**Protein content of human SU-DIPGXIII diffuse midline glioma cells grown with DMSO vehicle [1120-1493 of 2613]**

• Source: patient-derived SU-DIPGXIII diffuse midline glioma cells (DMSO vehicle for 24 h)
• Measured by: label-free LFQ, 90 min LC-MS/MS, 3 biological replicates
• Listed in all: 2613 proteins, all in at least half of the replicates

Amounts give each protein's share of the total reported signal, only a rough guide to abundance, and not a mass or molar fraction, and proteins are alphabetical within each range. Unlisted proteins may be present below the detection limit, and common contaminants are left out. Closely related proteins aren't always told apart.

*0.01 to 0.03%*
• AASDHPPT – L-aminoadipate-semialdehyde dehydrogenase-phosphopantetheinyl transferase
• ABAT – 4-aminobutyrate aminotransferase, mitochondrial
• ABCD3 – ATP-binding cassette sub-family D member 3
• ABI1 – Abl interactor 1
• ACAA2 – 3-ketoacyl-CoA thiolase, mitochondrial
• ACACA – Acetyl-CoA carboxylase 1
• ADSS2 – Adenylosuccinate synthetase isozyme 2
• AHCYL1 – S-adenosylhomocysteine hydrolase-like protein 1
• AIMP2 – Aminoacyl tRNA synthase complex-interacting multifunctional protein 2
• AK4 – Adenylate kinase 4, mitochondrial
• AKR7A2 – Aflatoxin B1 aldehyde reductase member 2
• ALDH1B1 – Aldehyde dehydrogenase X, mitochondrial
• ANKRD17 – Ankyrin repeat domain-containing protein 17
• AP2A2 – AP-2 complex subunit alpha-2
• AP2M1 – AP-2 complex subunit mu
• ARFIP1 – Arfaptin-1
• ARHGAP17 – Rho GTPase-activating protein 17
• ARHGEF7 – Rho guanine nucleotide exchange factor 7
• ARPC3 – Actin-related protein 2/3 complex subunit 3
• ATG3 – Ubiquitin-like-conjugating enzyme ATG3
• ATP5MG – ATP synthase F(0) complex subunit g, mitochondrial
• ATP6V1E1/ATP6V1E2 – V-type proton ATPase subunit E 1
• ATP6V1G1 – V-type proton ATPase subunit G 1
• ATP6V1H – V-type proton ATPase subunit H
• BCAS2 – Pre-mRNA-splicing factor SPF27
• BPHL – Serine hydrolase BPHL
• BPNT1 – 3'(2'),5'-bisphosphate nucleotidase 1
• BZW1 – eIF5-mimic protein 2
• BZW2 – eIF5-mimic protein 1
• CADM1 – Cell adhesion molecule 1
• CALD1 – Caldesmon
• CAPN1 – Calpain-1 catalytic subunit
• CCDC124 – Coiled-coil domain-containing protein 124
• CCDC50 – Coiled-coil domain-containing protein 50
• CDC5L – Cell division cycle 5-like protein
• CENPV – Centromere protein V
• CHMP4B – Charged multivesicular body protein 4b
• CKAP5 – Cytoskeleton-associated protein 5
• CKS2 – Cyclin-dependent kinases regulatory subunit 2
• CLPX – ATP-dependent clpX-like chaperone, mitochondrial
• CNDP2 – Cytosolic non-specific dipeptidase
• COLGALT1 – Procollagen galactosyltransferase 1
• COPS3 – COP9 signalosome complex subunit 3
• COPS4 – COP9 signalosome complex subunit 4
• CORO7 – Coronin-7
• CPSF3 – Cleavage and polyadenylation specificity factor subunit 3
• CPVL – Probable serine carboxypeptidase CPVL
• CRK – Adapter molecule crk
• CRKL – Crk-like protein
• CSNK2A2 – Casein kinase II subunit alpha'
• CSTB – Cystatin-B
• CSTF1 – Cleavage stimulation factor subunit 1
• CSTF2 – Cleavage stimulation factor subunit 2
• CTBP2 – C-terminal-binding protein 2
• CTNNBL1 – Beta-catenin-like protein 1
• CTSD – Cathepsin D
• CYRIB – CYFIP-related Rac1 interactor B
• DAXX – Death domain-associated protein 6
• DBNL – Drebrin-like protein
• DCXR – L-xylulose reductase
• DDRGK1 – DDRGK domain-containing protein 1
• DDX39A – ATP-dependent RNA helicase DDX39A
• DDX42 – ATP-dependent RNA helicase DDX42
• DDX6 – Probable ATP-dependent RNA helicase DDX6
• DHX36 – ATP-dependent DNA/RNA helicase DHX36
• DKC1 – H/ACA ribonucleoprotein complex subunit DKC1
• DNAAF5 – Dynein axonemal assembly factor 5
• DNAJB1 – DnaJ homolog subfamily B member 1
• DNAJB11 – DnaJ homolog subfamily B member 11
• DNAJC9 – DnaJ homolog subfamily C member 9
• DNM1L – Dynamin-1-like protein
• DPH5 – Diphthine methyl ester synthase
• DPYSL4 – Dihydropyrimidinase-related protein 4
• DR1 – Protein Dr1
• DSTN – Destrin
• DTD1 – D-aminoacyl-tRNA deacylase 1
• DTYMK – Thymidylate kinase
• DYNC1LI2 – Cytoplasmic dynein 1 light intermediate chain 2
• ECHDC1 – Ethylmalonyl-CoA decarboxylase
• ECPAS – Proteasome adapter and scaffold protein ECM29
• EIF2A – Eukaryotic translation initiation factor 2A
• EIF2B1 – Translation initiation factor eIF2B subunit alpha
• EIF2B3 – Translation initiation factor eIF2B subunit gamma
• EIF3M – Eukaryotic translation initiation factor 3 subunit M
• EIF4E – Eukaryotic translation initiation factor 4E
• ENY2 – Transcription and mRNA export factor ENY2
• EPB41 – Protein 4.1
• ERP44 – Endoplasmic reticulum resident protein 44
• ESYT1 – Extended synaptotagmin-1
• ETFB – Electron transfer flavoprotein subunit beta
• EXOSC3 – Exosome complex component RRP40
• EXOSC5 – Exosome complex component RRP46
• FAF2 – FAS-associated factor 2
• FAM162A – Protein FAM162A
• FARSA – Phenylalanine--tRNA ligase alpha subunit
• FARSB – Phenylalanine--tRNA ligase beta subunit
• FLNB – Filamin-B
• GABARAPL2 – Gamma-aminobutyric acid receptor-associated protein-like 2
• GAMT – Guanidinoacetate N-methyltransferase
• GATM – Glycine amidinotransferase, mitochondrial
• GFPT1 – Glutamine--fructose-6-phosphate aminotransferase [isomerizing] 1
• GIGYF2 – GRB10-interacting GYF protein 2
• GINS3 – DNA replication complex GINS protein PSF3
• GLRX – Glutaredoxin-1
• GLYR1 – Cytokine-like nuclear factor N-PAC
• GMPR2 – GMP reductase 2
• GNG2 – Guanine nucleotide-binding protein G(I)/G(S)/G(O) subunit gamma-2
• GOLGA3 – Golgin subfamily A member 3
• GPI – Glucose-6-phosphate isomerase
• GPM6A – Neuronal membrane glycoprotein M6-a
• GPX4 – Phospholipid hydroperoxide glutathione peroxidase GPX4
• GPX7 – Glutathione peroxidase 7
• GRB10 – Growth factor receptor-bound protein 10
• GRB2 – Growth factor receptor-bound protein 2
• GSR – Glutathione reductase, mitochondrial
• GTPBP1 – GTP-binding protein 1
• H1-0 – Histone H1.0
• H3-3A – Histone H3.3
• HBS1L – HBS1-like protein
• HCFC1 – Host cell factor 1
• HDHD5 – Haloacid dehalogenase-like hydrolase domain-containing 5
• HECTD1 – E3 ubiquitin-protein ligase HECTD1
• HEXIM1 – Protein HEXIM1
• HIBCH – 3-hydroxyisobutyryl-CoA hydrolase, mitochondrial
• HIGD2A – HIG1 domain family member 2A, mitochondrial
• HMGN5 – High mobility group nucleosome-binding domain-containing protein 5
• HNRNPH3 – Heterogeneous nuclear ribonucleoprotein H3
• HNRNPLL – Heterogeneous nuclear ribonucleoprotein L-like
• HNRNPUL2 – Heterogeneous nuclear ribonucleoprotein U-like protein 2
• HOMER3 – Homer protein homolog 3
• HSD17B11 – Estradiol 17-beta-dehydrogenase 11
• IFIT5 – Interferon-induced protein with tetratricopeptide repeats 5
• IGFBP2 – Insulin-like growth factor-binding protein 2
• ILVBL – 2-hydroxyacyl-CoA lyase 2
• IPO4 – Importin-4
• IPO7 – Importin-7
• IPO9 – Importin-9
• IRF2BP2 – Interferon regulatory factor 2-binding protein 2
• ITGB5 – Integrin beta-5
• KDM3B – Lysine-specific demethylase 3B
• KIF1A – Kinesin-like protein KIF1A
• KIF21A – Kinesin-like protein KIF21A
• KIF2A – Kinesin-like protein KIF2A
• KIFBP – KIF-binding protein
• KIFC1 – Kinesin-like protein KIFC1
• LARP1 – La-related protein 1
• LIG3 – DNA ligase 3
• LIMD1 – LIM domain-containing protein 1
• LIN7C/LIN7A – Protein lin-7 homolog C
• LMAN2 – Vesicular integral-membrane protein VIP36
• LONP1 – Lon protease homolog, mitochondrial
• LSM1 – U6 snRNA-associated Sm-like protein LSm1
• LSM3 – U6 snRNA-associated Sm-like protein LSm3
• LSS – Lanosterol synthase
• LYAR – Cell growth-regulating nucleolar protein
• LYPLA1 – Acyl-protein thioesterase 1
• MACF1 – Microtubule-actin cross-linking factor 1, isoforms 1/2/3/4/5
• MAP1A – Microtubule-associated protein 1A
• MAP2K2 – Dual specificity mitogen-activated protein kinase kinase 2
• MARCKSL1 – MARCKS-related protein
• MCAM – Cell surface glycoprotein MUC18
• MCRIP1 – Mapk-regulated corepressor-interacting protein 1
• MEMO1 – Protein MEMO1
• METAP2 – Methionine aminopeptidase 2
• MMGT1 – ER membrane protein complex subunit 5
• MOB1B/MOB1A – MOB kinase activator 1B
• MOGS – Mannosyl-oligosaccharide glucosidase
• MORF4L1 – Mortality factor 4-like protein 1
• MRE11 – Double-strand break repair protein MRE11
• MRI1 – Methylthioribose-1-phosphate isomerase
• MRPL15 – Large ribosomal subunit protein uL15m
• MRPL3 – Large ribosomal subunit protein uL3m
• MRPL4 – Large ribosomal subunit protein uL4m
• MRPL50 – Large ribosomal subunit protein mL50
• MRPS6 – Small ribosomal subunit protein bS6m
• MRTO4 – mRNA turnover protein 4 homolog
• MSH2 – DNA mismatch repair protein Msh2
• MSI1 – RNA-binding protein Musashi homolog 1
• MTDH – Protein LYRIC
• MTREX – Exosome RNA helicase MTR4
• MYG1 – MYG1 exonuclease
• NCAPD2 – Condensin complex subunit 1
• NCAPH – Condensin complex subunit 2
• NDUFA10 – NADH dehydrogenase [ubiquinone] 1 alpha subcomplex subunit 10, mitochondrial
• NDUFA8 – NADH dehydrogenase [ubiquinone] 1 alpha subcomplex subunit 8
• NDUFV1 – NADH dehydrogenase [ubiquinone] flavoprotein 1, mitochondrial
• NHERF1 – Na(+)/H(+) exchange regulatory cofactor NHE-RF1
• NHLRC2 – NHL repeat-containing protein 2
• NIPSNAP1 – Protein NipSnap homolog 1
• NME4 – Nucleoside diphosphate kinase, mitochondrial
• NOLC1 – Nucleolar and coiled-body phosphoprotein 1
• NPLOC4 – Nuclear protein localization protein 4 homolog
• NRBP1 – Nuclear receptor-binding protein
• NRCAM – Neuronal cell adhesion molecule
• NRDC – Nardilysin
• NTPCR – Cancer-related nucleoside-triphosphatase
• NUBP2 – Cytosolic Fe-S cluster assembly factor NUBP2
• NUP133 – Nuclear pore complex protein Nup133
• NUP155 – Nuclear pore complex protein Nup155
• NUP62 – Nuclear pore glycoprotein p62
• NUP85 – Nuclear pore complex protein Nup85
• OCIAD1 – OCIA domain-containing protein 1
• OGDH – 2-oxoglutarate dehydrogenase complex component E1
• OXA1L – Mitochondrial inner membrane protein OXA1L
• OXCT1 – Succinyl-CoA:3-ketoacid coenzyme A transferase 1, mitochondrial
• P4HA1 – Prolyl 4-hydroxylase subunit alpha-1
• PABPN1 – Polyadenylate-binding protein 2
• PAFAH1B1 – Platelet-activating factor acetylhydrolase IB subunit beta
• PAGE5 – P antigen family member 5
• PAIP1 – Polyadenylate-binding protein-interacting protein 1
• PAPSS1 – Bifunctional 3'-phosphoadenosine 5'-phosphosulfate synthase 1
• PCM1 – Pericentriolar material 1 protein
• PCNP – PEST proteolytic signal-containing nuclear protein
• PDHA1 – Pyruvate dehydrogenase E1 component subunit alpha, somatic form, mitochondrial
• PDXP – Chronophin
• PFDN1 – Prefoldin subunit 1
• PFKM – ATP-dependent 6-phosphofructokinase, muscle type
• PFN2 – Profilin-2
• PGP – Glycerol-3-phosphate phosphatase
• PHF6 – PHD finger protein 6
• PITHD1 – PITH domain-containing protein 1
• PITRM1 – Presequence protease, mitochondrial
• PLD3 – 5'-3' exonuclease PLD3
• PLPBP – Pyridoxal phosphate homeostasis protein
• PMPCA – Mitochondrial-processing peptidase subunit alpha
• PMPCB – Mitochondrial-processing peptidase subunit beta
• POFUT1 – GDP-fucose protein O-fucosyltransferase 1
• POLA2 – DNA polymerase alpha subunit B
• POLE3 – DNA polymerase epsilon subunit 3
• POLR1C – DNA-directed RNA polymerases I and III subunit RPAC1
• POP1 – Ribonucleases P/MRP protein subunit POP1
• PPID – Peptidyl-prolyl cis-trans isomerase D
• PPIF – Peptidyl-prolyl cis-trans isomerase F, mitochondrial
• PPIL1 – Peptidyl-prolyl cis-trans isomerase-like 1
• PPIL4 – Peptidyl-prolyl cis-trans isomerase-like 4
• PPP1R18 – Phostensin
• PPP2CA – Serine/threonine-protein phosphatase 2A catalytic subunit alpha isoform
• PRKACA – cAMP-dependent protein kinase catalytic subunit alpha
• PRKAR1A – cAMP-dependent protein kinase type I-alpha regulatory subunit
• PRXL2A – Peroxiredoxin-like 2A
• PSAP – Prosaposin
• PSIP1 – PC4 and SFRS1-interacting protein
• PSMA7/PSMA8 – Proteasome subunit alpha type-7
• PSMD8 – 26S proteasome non-ATPase regulatory subunit 8
• PSMD9 – 26S proteasome non-ATPase regulatory subunit 9
• PSMF1 – Proteasome inhibitor PI31 subunit
• PTK2 – Focal adhesion kinase 1
• PTK7 – Inactive tyrosine-protein kinase 7
• PTPN11 – Tyrosine-protein phosphatase non-receptor type 11
• PUDP – Pseudouridine-5'-phosphatase
• PYCR1 – Pyrroline-5-carboxylate reductase 1, mitochondrial
• RAB18 – Ras-related protein Rab-18
• RAB35 – Ras-related protein Rab-35
• RAC3 – Ras-related C3 botulinum toxin substrate 3
• RAD50 – DNA repair protein RAD50
• RALA – Ras-related protein Ral-A
• RANBP2 – E3 SUMO-protein ligase RanBP2
• RAVER1 – Ribonucleoprotein PTB-binding 1
• RB1 – Retinoblastoma-associated protein
• RBM8A – RNA-binding protein 8A
• RELA – Transcription factor p65
• RFC2 – Replication factor C subunit 2
• RFC3 – Replication factor C subunit 3
• RHOT2 – Mitochondrial Rho GTPase 2
• RNF2 – E3 ubiquitin-protein ligase RING2
• RNF20 – E3 ubiquitin-protein ligase BRE1A
• RNMT – mRNA cap guanine-N(7) methyltransferase
• RPA1 – Replication protein A 70 kDa DNA-binding subunit
• RPRD1A – Regulation of nuclear pre-mRNA domain-containing protein 1A
• RRBP1 – Ribosome-binding protein 1
• RUFY1 – RUN and FYVE domain-containing protein 1
• S100A13 – Protein S100-A13
• S100A16 – Protein S100-A16
• SAR1A – Small COPII coat GTPase SAR1A
• SART1 – U4/U6.U5 tri-snRNP-associated protein 1
• SCAF4 – SR-related and CTD-associated factor 4
• SCAMP1 – Secretory carrier-associated membrane protein 1
• SCCPDH – Saccharopine dehydrogenase-like oxidoreductase
• SCOC – Short coiled-coil protein
• SCRIB – Protein scribble homolog
• SDF4 – 45 kDa calcium-binding protein
• SDHA – Succinate dehydrogenase [ubiquinone] flavoprotein subunit, mitochondrial
• SEC23IP – SEC23-interacting protein
• SEC24C – Protein transport protein Sec24C
• SEC63 – Translocation protein SEC63 homolog
• SELENBP1 – Methanethiol oxidase
• SEPTIN6 – Septin-6
• SF3B4 – Splicing factor 3B subunit 4
• SGTA – Small glutamine-rich tetratricopeptide repeat-containing protein alpha
• SH3BGRL – Adapter SH3BGRL
• SH3PXD2B – SH3 and PX domain-containing protein 2B
• SKIC2 – Superkiller complex protein 2
• SLC7A5 – Large neutral amino acids transporter small subunit 1
• SLK – STE20-like serine/threonine-protein kinase
• SMARCA5 – SWI/SNF-related matrix-associated actin-dependent regulator of chromatin subfamily A member 5
• SMARCB1 – SWI/SNF-related matrix-associated actin-dependent regulator of chromatin subfamily B member 1
• SMARCC2 – SWI/SNF complex subunit SMARCC2
• SMARCD1 – SWI/SNF-related matrix-associated actin-dependent regulator of chromatin subfamily D member 1
• SMC1A – Structural maintenance of chromosomes protein 1A
• SMC2 – Structural maintenance of chromosomes protein 2
• SMU1 – WD40 repeat-containing protein SMU1
• SNAPIN – SNARE-associated protein Snapin
• SNRNP70 – U1 small nuclear ribonucleoprotein 70 kDa
• SNRPE – Small nuclear ribonucleoprotein E
• SNX1 – Sorting nexin-1
• SNX27 – Sorting nexin-27
• SNX3 – Sorting nexin-3
• SNX5 – Sorting nexin-5
• SNX9 – Sorting nexin-9
• SPCS2 – Signal peptidase complex subunit 2
• SQLE – Squalene monooxygenase
• SRPRB – Signal recognition particle receptor subunit beta
• SRRM2 – Serine/arginine repetitive matrix protein 2
• SSR1 – Translocon-associated protein subunit alpha
• SSR3 – Translocon-associated protein subunit gamma
• SSR4 – Translocon-associated protein subunit delta
• SSRP1 – FACT complex subunit SSRP1
• STAM – Signal transducing adapter molecule 1
• STAT1 – Signal transducer and activator of transcription 1-alpha/beta
• STAT3 – Signal transducer and activator of transcription 3
• STAU1 – Double-stranded RNA-binding protein Staufen homolog 1
• STK26 – Serine/threonine-protein kinase 26
• STT3A – Dolichyl-diphosphooligosaccharide--protein glycosyltransferase subunit STT3A
• STX12 – Syntaxin-12
• SUGP2 – SURP and G-patch domain-containing protein 2
• SUN2 – SUN domain-containing protein 2
• SZRD1 – SUZ RNA-binding domain-containing
• TACO1 – Translational activator of cytochrome c oxidase 1
• TAF15 – TATA-binding protein-associated factor 2N
• TBCE – Tubulin-specific chaperone E
• TCF25 – Ribosome quality control complex subunit TCF25
• TFG – Protein TFG
• TFRC – Transferrin receptor protein 1
• TIAL1 – Nucleolysin TIAR
• TIMM13 – Mitochondrial import inner membrane translocase subunit Tim13
• TMA16 – Translation machinery-associated protein 16
• TMED4 – Transmembrane emp24 domain-containing protein 4
• TOMM22 – Mitochondrial import receptor subunit TOM22 homolog
• TOMM40 – Mitochondrial import receptor subunit TOM40 homolog
• TPP2 – Tripeptidyl-peptidase 2
• TPX2 – Targeting protein for Xklp2
• TRA2B – Transformer-2 protein homolog beta
• TRAPPC3 – Trafficking protein particle complex subunit 3
• TRIR – Telomerase RNA component interacting RNase
• TSFM – Elongation factor Ts, mitochondrial
• TSNAX – Translin-associated protein X
• TTC9C – Tetratricopeptide repeat protein 9C
• TWF1 – Twinfilin-1
• TXLNG – Gamma-taxilin
• TXNDC12 – Thioredoxin domain-containing protein 12
• U2SURP – U2 snRNP-associated SURP motif-containing protein
• UBE2S – Ubiquitin-conjugating enzyme E2 S
• UBFD1 – Ubiquitin domain-containing protein UBFD1
• UBQLN4 – Ubiquilin-4
• USP11 – Ubiquitin carboxyl-terminal hydrolase 11
• USP14 – Ubiquitin carboxyl-terminal hydrolase 14
• USP16 – Ubiquitin carboxyl-terminal hydrolase 16
• VAPB – Vesicle-associated membrane protein-associated protein B/C
• VAT1 – Synaptic vesicle membrane protein VAT-1 homolog
• VDAC3 – Non-selective voltage-gated ion channel VDAC3
• VPS45 – Vacuolar protein sorting-associated protein 45
• VTA1 – Vacuolar protein sorting-associated protein VTA1 homolog
• WARS1 – Tryptophan--tRNA ligase, cytoplasmic
• XRCC1 – DNA repair protein XRCC1
• XRN2 – 5'-3' exoribonuclease 2
• ZC3H15 – Zinc finger CCCH domain-containing protein 15
• ZMPSTE24 – CAAX prenyl protease 1 homolog
• ZNF207 – BUB3-interacting and GLEBS motif-containing protein ZNF207
• ZNF638 – Zinc finger protein 638
• ZNRD2 – Protein ZNRD2
• ZYX – Zyxin

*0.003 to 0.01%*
• GATD3 – Glutamine amidotransferase-like class 1 domain-containing protein 3, mitochondrial
• NUP98 – Nuclear pore complex protein Nup98-Nup96
• PRPF6 – Pre-mRNA-processing factor 6